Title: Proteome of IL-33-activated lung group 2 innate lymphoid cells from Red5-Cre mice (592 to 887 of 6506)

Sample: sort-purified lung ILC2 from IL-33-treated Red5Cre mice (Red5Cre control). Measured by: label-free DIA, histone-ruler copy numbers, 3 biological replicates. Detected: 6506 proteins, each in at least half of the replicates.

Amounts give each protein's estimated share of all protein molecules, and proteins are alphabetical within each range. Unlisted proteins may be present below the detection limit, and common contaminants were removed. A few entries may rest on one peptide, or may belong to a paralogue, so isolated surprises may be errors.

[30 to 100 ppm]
Abce1, ATP-binding cassette sub-family E member 1 [P61222]
Acaa1a, 3-ketoacyl-CoA thiolase A, peroxisomal [Q921H8]
Acadvl, Very long-chain specific acyl-CoA dehydrogenase, mitochondrial [P50544]
Acp1, Low molecular weight phosphotyrosine protein phosphatase [Q9D358]
Actl6a, Actin-like protein 6A [Q9Z2N8]
Actr1b, Beta-centractin [Q8R5C5]
Adh5, Alcohol dehydrogenase class-3 [P28474]
Adsl, Adenylosuccinate lyase [P54822]
Adss2, Adenylosuccinate synthetase isozyme 2 [P46664]
Aimp1, Aminoacyl tRNA synthase complex-interacting multifunctional protein 1 [P31230]
Akr1a1, Aldo-keto reductase family 1 member A1 [Q9JII6]
Alad, Delta-aminolevulinic acid dehydratase [P10518]
Aldh9a1, 4-trimethylaminobutyraldehyde dehydrogenase [Q9JLJ2]
Anxa4, Annexin A4 [P97429]
Ap1b1, AP-1 complex subunit beta-1 [O35643]
Apex1, DNA repair nuclease/redox regulator APEX1 [P28352]
Arcn1, Coatomer subunit delta [Q5XJY5]
Arhgef1, Rho guanine nucleotide exchange factor 1 [Q61210]
Arl1, ADP-ribosylation factor-like protein 1 [P61211]
Arpc5l, Actin-related protein 2/3 complex subunit 5-like protein [Q9D898]
Arpp19, cAMP-regulated phosphoprotein 19 [P56212]
Atox1, Copper transport protein ATOX1 [O08997]
Atp1a1, Sodium/potassium-transporting ATPase subunit alpha-1 [Q8VDN2]
Atp1b3, Sodium/potassium-transporting ATPase subunit beta-3 [P97370]
Atp2a2, Sarcoplasmic/endoplasmic reticulum calcium ATPase 2 [O55143]
Banf1, Barrier-to-autointegration factor [O54962]
Bax, Apoptosis regulator BAX [Q07813]
Bdh1, D-beta-hydroxybutyrate dehydrogenase, mitochondrial [Q80XN0]
Bin2, Bridging integrator 2 [D3Z6Q9]
Blmh, Bleomycin hydrolase [Q8R016]
Blvra, Biliverdin reductase A [Q9CY64]
Bub3, Mitotic checkpoint protein BUB3 [Q9WVA3]
Bud31, Protein BUD31 homolog [Q6PGH1]
Cad, Multifunctional protein CAD [B2RQC6]
Calu, Calumenin [O35887]
Cand1, Cullin-associated NEDD8-dissociated protein 1 [Q6ZQ38]
Capn1, Calpain-1 catalytic subunit [O35350]
Casp3, Caspase-3 [P70677]
Cbfb, Core-binding factor subunit beta [Q08024]
Cbx5, Chromobox protein homolog 5 [Q61686]
Cd47, Leukocyte surface antigen CD47 [Q61735]
Celf2, CUGBP Elav-like family member 2 [Q9Z0H4]
Chordc1, Cysteine and histidine-rich domain-containing protein 1 [Q9D1P4]
Clic4, Chloride intracellular channel protein 4 [Q9QYB1]
Cnbp, CCHC-type zinc finger nucleic acid binding protein [P53996]
Cnpy2, Protein canopy homolog 2 [Q9QXT0]
Copa, Coatomer subunit alpha [Q8CIE6]
Copb1, Coatomer subunit beta [Q9JIF7]
Copb2, Coatomer subunit beta' [O55029]
Cope, Coatomer subunit epsilon [O89079]
Coro1c, Coronin-1C [Q9WUM4]
Coro7, Coronin-7 [Q9D2V7]
Cox5a, Cytochrome c oxidase subunit 5A, mitochondrial [P12787]
Cr1l, Complement component receptor 1-like protein [Q64735]
Crkl, Crk-like protein [P47941]
Crmp1, Dihydropyrimidinase-related protein 1 [P97427]
Cse1l, Exportin-2 [Q9ERK4]
Cstb, Cystatin-B [Q62426]
Ctdp1, RNA polymerase II subunit A C-terminal domain phosphatase [Q7TSG2]
Cyb5b, Cytochrome b5 type B [Q9CQX2]
Dazap1, DAZ-associated protein 1 [Q9JII5]
Dbnl, Drebrin-like protein [Q62418]
Dctn2, Dynactin subunit 2 [Q99KJ8]
Ddb1, DNA damage-binding protein 1 [Q3U1J4]
Ddx1, ATP-dependent RNA helicase DDX1 [Q91VR5]
Ddx6, Probable ATP-dependent RNA helicase DDX6 [P54823]
Decr1, 2,4-dienoyl-CoA reductase [(3E)-enoyl-CoA-producing], mitochondrial [Q9CQ62]
Dkc1, H/ACA ribonucleoprotein complex subunit DKC1 [Q9ESX5]
Dld, Dihydrolipoyl dehydrogenase, mitochondrial [O08749]
Dlst, Dihydrolipoyllysine-residue succinyltransferase component of 2-oxoglutarate dehydrogenase complex, mitochondrial [Q9D2G2]
Dnaja1, DnaJ homolog subfamily A member 1 [P63037]
Dnaja2, DnaJ homolog subfamily A member 2 [Q9QYJ0]
Dnajb11, DnaJ homolog subfamily B member 11 [Q99KV1]
Dnajc8, DnaJ homolog subfamily C member 8 [Q6NZB0]
Dnm2, Dynamin-2 [P39054]
Dock2, Dedicator of cytokinesis protein 2 [Q8C3J5]
Dpp3, Dipeptidyl peptidase 3 [Q99KK7]
Dstn, Destrin [Q9R0P5]
Dync1li1, Cytoplasmic dynein 1 light intermediate chain 1 [Q8R1Q8]
Ebp, 3-beta-hydroxysteroid-Delta(8),Delta(7)-isomerase [P70245]
Eci1, Enoyl-CoA delta isomerase 1, mitochondrial [P42125]
Edf1, Endothelial differentiation-related factor 1 [Q9JMG1]
Eif3a, Eukaryotic translation initiation factor 3 subunit A [P23116]
Eif3d, Eukaryotic translation initiation factor 3 subunit D [O70194]
Eif3e, Eukaryotic translation initiation factor 3 subunit E [P60229]
Eif3g, Eukaryotic translation initiation factor 3 subunit G [Q9Z1D1]
Eif3j1, Eukaryotic translation initiation factor 3 subunit J-A [Q3UGC7]
Eif3k, Eukaryotic translation initiation factor 3 subunit K [Q9DBZ5]
Eif3l, Eukaryotic translation initiation factor 3 subunit L [Q8QZY1]
Eif3m, Eukaryotic translation initiation factor 3 subunit M [Q99JX4]
Eno3, Beta-enolase [P21550]
Ewsr1, RNA-binding protein EWS [Q61545]
Ezr, Ezrin [P26040]
Farsb, Phenylalanine--tRNA ligase beta subunit [Q9WUA2]
Fen1, Flap endonuclease 1 [P39749]
Fis1, Mitochondrial fission 1 protein [Q9CQ92]
Fkbp4, Peptidyl-prolyl cis-trans isomerase FKBP4 [P30416]
Fmnl1, Formin-like protein 1 [Q9JL26]
Fnbp1, Formin-binding protein 1 [Q80TY0]
Ftl1, Ferritin light chain 1 [P29391]
Fubp1, Far upstream element-binding protein 1 [Q91WJ8]
Gar1, H/ACA ribonucleoprotein complex subunit 1 [Q9CY66]
Gimap7, GTPase, IMAP family member 7 [Q8R379]
Glipr2, Golgi-associated plant pathogenesis-related protein 1 [Q9CYL5]
Glod4, Glyoxalase domain-containing protein 4 [Q9CPV4]
Glrx3, Glutaredoxin-3 [Q9CQM9]
Gmfb, Glia maturation factor beta [Q9CQI3]
Gnb1, Guanine nucleotide-binding protein G(I)/G(S)/G(T) subunit beta-1 [P62874]
Got1, Aspartate aminotransferase, cytoplasmic [P05201]
Grap2, GRB2-related adaptor protein 2 [O89100]
Grb2, Growth factor receptor-bound protein 2 [Q60631]
Gsr, Glutathione reductase, mitochondrial [P47791]
Gsto1, Glutathione S-transferase omega-1 [O09131]
H2-Aa, H-2 class II histocompatibility antigen, A-B alpha chain [P14434]
H2-Q9, H-2 class I histocompatibility antigen, Q9 alpha chain [P14431]
Hacd3, Very-long-chain (3R)-3-hydroxyacyl-CoA dehydratase 3 [Q8K2C9]
Hadh, Hydroxyacyl-coenzyme A dehydrogenase, mitochondrial [Q61425]
Hars1, Histidine--tRNA ligase, cytoplasmic [Q61035]
Hdac1, Histone deacetylase 1 [O09106]
Hm13, Signal peptide peptidase [Q9D8V0]
Hnrnph1, Heterogeneous nuclear ribonucleoprotein H [O35737]
Hnrnpll, Heterogeneous nuclear ribonucleoprotein L-like [Q921F4]
Hsph1, Heat shock protein 105 kDa [Q61699]
Hyou1, Hypoxia up-regulated protein 1 [Q9JKR6]
Idh3b, Isocitrate dehydrogenase [Q91VA7]
Idh3g, Isocitrate dehydrogenase [NAD] subunit gamma 1, mitochondrial [P70404]
Ilf2, Interleukin enhancer-binding factor 2 [Q9CXY6]
Impa2, Inositol monophosphatase 2 [Q91UZ5]
Impdh2, Inosine-5'-monophosphate dehydrogenase 2 [P24547]
Inpp5d, Phosphatidylinositol 3,4,5-trisphosphate 5-phosphatase 1 [Q9ES52]
Ipo5, Importin-5 [Q8BKC5]
Irgm1, Immunity-related GTPase family M protein 1 [Q60766]
Itgal, Integrin alpha-L [P24063]
Itpa, Inosine triphosphate pyrophosphatase [Q9D892]
Jpt1, Jupiter microtubule associated homolog 1 [P97825]
Kars1, Lysine--tRNA ligase [Q99MN1]
Kcnab2, Voltage-gated potassium channel subunit beta-2 [P62482]
Khdrbs1, KH domain-containing, RNA-binding, signal transduction-associated protein 1 [Q60749]
Klrg1, Killer cell lectin-like receptor subfamily G member 1 [O88713]
Lcp2, Lymphocyte cytosolic protein 2 [Q60787]
Lgals3bp, Galectin-3-binding protein [Q07797]
Limd2, LIM domain-containing protein 2 [Q8BGB5]
Lman2, Vesicular integral-membrane protein VIP36 [Q9DBH5]
Lmnb2, Lamin-B2 [P21619]
Lsm4, U6 snRNA-associated Sm-like protein LSm4 [Q9QXA5]
Mapk1, Mitogen-activated protein kinase 1 [P63085]
Mat2a, S-adenosylmethionine synthase isoform type-2 [Q3THS6]
Matr3, Matrin-3 [Q8K310]
Mbnl1, Muscleblind-like protein 1 [Q9JKP5]
Me2, NAD-dependent malic enzyme, mitochondrial [Q99KE1]
Metap2, Methionine aminopeptidase 2 [O08663]
Mlec, Malectin [Q6ZQI3]
Mocs3, Adenylyltransferase and sulfurtransferase MOCS3 [A2BDX3]
Mogs, Mannosyl-oligosaccharide glucosidase [Q80UM7]
Mtch2, Mitochondrial carrier homolog 2 [Q791V5]
Mthfd1, C-1-tetrahydrofolate synthase, cytoplasmic [Q922D8]
Mybbp1a, Myb-binding protein 1A [Q7TPV4]
Naa50, N-alpha-acetyltransferase 50 [Q6PGB6]
Nans, N-acetylneuraminate-9-phosphate synthase [Q99J77]
Nars1, Asparagine--tRNA ligase, cytoplasmic [Q8BP47]
Ndufa10, NADH dehydrogenase [ubiquinone] 1 alpha subcomplex subunit 10, mitochondrial [Q99LC3]
Ndufa11, NADH dehydrogenase [ubiquinone] 1 alpha subcomplex subunit 11 [Q9D8B4]
Ndufa13, NADH dehydrogenase [ubiquinone] 1 alpha subcomplex subunit 13 [Q9ERS2]
Ndufa2, NADH dehydrogenase [ubiquinone] 1 alpha subcomplex subunit 2 [Q9CQ75]
Ndufa5, NADH dehydrogenase [ubiquinone] 1 alpha subcomplex subunit 5 [Q9CPP6]
Ndufa9, NADH dehydrogenase [ubiquinone] 1 alpha subcomplex subunit 9, mitochondrial [Q9DC69]
Ndufb10, NADH dehydrogenase [ubiquinone] 1 beta subcomplex subunit 10 [Q9DCS9]
Ndufb7, NADH dehydrogenase [ubiquinone] 1 beta subcomplex subunit 7 [Q9CR61]
Ndufs1, NADH-ubiquinone oxidoreductase 75 kDa subunit, mitochondrial [Q91VD9]
Ndufs2, NADH dehydrogenase [ubiquinone] iron-sulfur protein 2, mitochondrial [Q91WD5]
Ndufs3, NADH dehydrogenase [ubiquinone] iron-sulfur protein 3, mitochondrial [Q9DCT2]
Ndufs5, NADH dehydrogenase [ubiquinone] iron-sulfur protein 5 [Q99LY9]
Ndufv1, NADH dehydrogenase [ubiquinone] flavoprotein 1, mitochondrial [Q91YT0]
Ndufv2, NADH dehydrogenase [ubiquinone] flavoprotein 2, mitochondrial [Q9D6J6]
Nfkb1, Nuclear factor NF-kappa-B p105 subunit [P25799]
Nmes1, Normal mucosa of esophagus-specific gene 1 protein [Q810Q5]
Nqo2, Ribosyldihydronicotinamide dehydrogenase [quinone] [Q9JI75]
Nsfl1c, NSFL1 cofactor p47 [Q9CZ44]
Nudc, Nuclear migration protein nudC [O35685]
Nup210, Nuclear pore membrane glycoprotein 210 [Q9QY81]
Nutf2, Nuclear transport factor 2 [P61971]
Ogdh, 2-oxoglutarate dehydrogenase complex component E1 [Q60597]
Ola1, Obg-like ATPase 1 [Q9CZ30]
Otub1, Ubiquitin thioesterase OTUB1 [Q7TQI3]
Pabpc4, Polyadenylate-binding protein [A3KFU5]
Padi2, Protein-arginine deiminase type-2 [Q08642]
Pafah1b1, Platelet-activating factor acetylhydrolase IB subunit beta [P63005]
Pafah1b2, Platelet-activating factor acetylhydrolase IB subunit alpha2 [Q61206]
Pcmt1, Protein-L-isoaspartate(D-aspartate) O-methyltransferase [P23506]
Pdcd10, Programmed cell death protein 10 [Q8VE70]
Pdcd5, Programmed cell death protein 5 [P56812]
Pfdn2, Prefoldin subunit 2 [O70591]
Pfkp, ATP-dependent 6-phosphofructokinase, platelet type [Q9WUA3]
Pitpna, Phosphatidylinositol transfer protein alpha isoform [P53810]
Plac8, Placenta-specific gene 8 protein [Q9JI48]
Pls3, Plastin-3 [Q99K51]
Ppp1r7, Protein phosphatase 1 regulatory subunit 7 [Q3UM45]
Ppp1r8, Nuclear inhibitor of protein phosphatase 1 [Q8R3G1]
Prdx4, Peroxiredoxin-4 [O08807]
Prep, Prolyl endopeptidase [Q9QUR6]
Prkar1a, cAMP-dependent protein kinase type I-alpha regulatory subunit [Q9DBC7]
Prkcsh, Glucosidase 2 subunit beta [O08795]
Prps1, Ribose-phosphate pyrophosphokinase 1 [Q9D7G0]
Prxl2a, Peroxiredoxin-like 2A [Q9CYH2]
Psip1, PC4 and SFRS1-interacting protein [Q99JF8]
Psmb10, Proteasome subunit beta type-10 [O35955]
Psmc1, 26S proteasome regulatory subunit 4 [P62192]
Psmd1, 26S proteasome non-ATPase regulatory subunit 1 [Q3TXS7]
Psmd12, 26S proteasome non-ATPase regulatory subunit 12 [Q9D8W5]
Psmd13, 26S proteasome non-ATPase regulatory subunit 13 [Q9WVJ2]
Psmd14, 26S proteasome non-ATPase regulatory subunit 14 [O35593]
Psmd2, 26S proteasome non-ATPase regulatory subunit 2 [Q8VDM4]
Psmd3, 26S proteasome non-ATPase regulatory subunit 3 [P14685]
Psmd4, 26S proteasome non-ATPase regulatory subunit 4 [O35226]
Psmd6, 26S proteasome non-ATPase regulatory subunit 6 [Q99JI4]
Psmd7, 26S proteasome non-ATPase regulatory subunit 7 [P26516]
Psmg2, Proteasome assembly chaperone 2 [Q9EST4]
Ptpa, Serine/threonine-protein phosphatase 2A activator [P58389]
Puf60, Poly(U)-binding-splicing factor PUF60 [Q3UEB3]
Qdpr, Dihydropteridine reductase [Q8BVI4]
Rab10, Ras-related protein Rab-10 [P61027]
Rab14, Ras-related protein Rab-14 [Q91V41]
Rab18, Ras-related protein Rab-18 [P35293]
Rab1b, Ras-related protein Rab-1B [Q9D1G1]
Rab21, Ras-related protein Rab-21 [P35282]
Rab5c, Ras-related protein Rab-5C [P35278]
Rab8a, Ras-related protein Rab-8A [P55258]
Rangap1, Ran GTPase-activating protein 1 [P46061]
Rars1, Arginine--tRNA ligase, cytoplasmic [Q9D0I9]
Rbbp7, Histone-binding protein RBBP7 [Q60973]
Rbm14, RNA-binding protein 14 [Q8C2Q3]
Rbm39, RNA-binding protein 39 [Q8VH51]
Rbpj, Recombining binding protein suppressor of hairless [P31266]
Rpa1, Replication protein A 70 kDa DNA-binding subunit [Q8VEE4]
Rpa2, Replication protein A 32 kDa subunit [Q62193]
Rpl19, Large ribosomal subunit protein eL19 [P84099]
Rpl39, Large ribosomal subunit protein eL39 [P62892]
Rps29, Small ribosomal subunit protein uS14 [P62274]
Rsl1d1, Ribosomal L1 domain-containing protein 1 [Q8BVY0]
Rtcb, RNA-splicing ligase RtcB homolog [Q99LF4]
RTRAF, RNA transcription, translation and transport factor protein [Q9CQE8]
S100a13, Protein S100-A13 [P97352]
Sec11c, Signal peptidase complex catalytic subunit SEC11C [Q9D8V7]
Sec22b, Vesicle-trafficking protein SEC22b [O08547]
Sec61g, Protein transport protein Sec61 subunit gamma [P60060]
Septin2, Septin-2 [P42208]
Sf1, Splicing factor 1 [Q64213]
Sf3a1, Splicing factor 3A subunit 1 [Q8K4Z5]
Sf3a3, Splicing factor 3A subunit 3 [Q9D554]
Sf3b1, Splicing factor 3B subunit 1 [Q99NB9]
Sf3b2, Splicing factor 3B subunit 2 [Q3UJB0]
Sf3b6, Splicing factor 3B subunit 6 [P59708]
Slc25a24, Mitochondrial adenyl nucleotide antiporter SLC25A24 [Q8BMD8]
Smarca5, SWI/SNF-related matrix-associated actin-dependent regulator of chromatin subfamily A member 5 [Q91ZW3]
Snrnp200, U5 small nuclear ribonucleoprotein 200 kDa helicase [Q6P4T2]
Snrnp40, U5 small nuclear ribonucleoprotein 40 kDa protein [Q6PE01]
Sod2, Superoxide dismutase [Mn], mitochondrial [P09671]
Spcs1, Signal peptidase complex subunit 1 [Q9D958]
Spn, Leukosialin [P15702]
Srprb, Signal recognition particle receptor subunit beta [P47758]
Srsf5, Serine/arginine-rich splicing factor 5 [O35326]
Ssr1, Translocon-associated protein subunit alpha [Q9CY50]
Ssrp1, FACT complex subunit SSRP1 [Q08943]
Stat1, Signal transducer and activator of transcription 1 [P42225]
Stk24, Serine/threonine-protein kinase 24 [Q99KH8]
Stk4, Serine/threonine-protein kinase 4 [Q9JI11]
Strap, Serine-threonine kinase receptor-associated protein [Q9Z1Z2]
Suclg1, Succinate--CoA ligase [ADP/GDP-forming] subunit alpha, mitochondrial [Q9WUM5]
Sun2, SUN domain-containing protein 2 [Q8BJS4]
Supt16h, FACT complex subunit SPT16 [Q920B9]
Tap1, Antigen peptide transporter 1 [P21958]
Tap2, Antigen peptide transporter 2 [P36371]
Tcea1, Transcription elongation factor A protein 1 [P10711]
Tmem43, Transmembrane protein 43 [Q9DBS1]
Tmod3, Tropomodulin-3 [Q9JHJ0]
Tomm34, Mitochondrial import receptor subunit TOM34 [Q9CYG7]
Top1, DNA topoisomerase 1 [Q04750]
Tor1aip1, Torsin-1A-interacting protein 1 [Q921T2]
Txndc12, Thioredoxin domain-containing protein 12 [Q9CQU0]
U2af1l4, Splicing factor U2AF 26 kDa subunit [Q8BGJ9]
Uba2, SUMO-activating enzyme subunit 2 [Q9Z1F9]
Ubxn1, UBX domain-containing protein 1 [Q922Y1]
Uchl5, Ubiquitin carboxyl-terminal hydrolase isozyme L5 [Q9WUP7]
Umps, Uridine 5'-monophosphate synthase [P13439]
Uqcrfs1, Cytochrome b-c1 complex subunit Rieske, mitochondrial [Q9CR68]
Uqcrh, Cytochrome b-c1 complex subunit 6, mitochondrial [P99028]
Usp5, Ubiquitin carboxyl-terminal hydrolase 5 [P56399]
Vapa, Vesicle-associated membrane protein-associated protein A [Q9WV55]
Vasp, Vasodilator-stimulated phosphoprotein [P70460]
Wars1, Tryptophan--tRNA ligase, cytoplasmic [P32921]
Was, Actin nucleation-promoting factor WAS [P70315]
Xpo1, Exportin-1 [Q6P5F9]
Ywhag, 14-3-3 protein gamma [P61982]
Zap70, Tyrosine-protein kinase ZAP-70 [P43404]
Znf706, Zinc finger protein 706 [Q9D115]
Zyx, Zyxin [Q62523]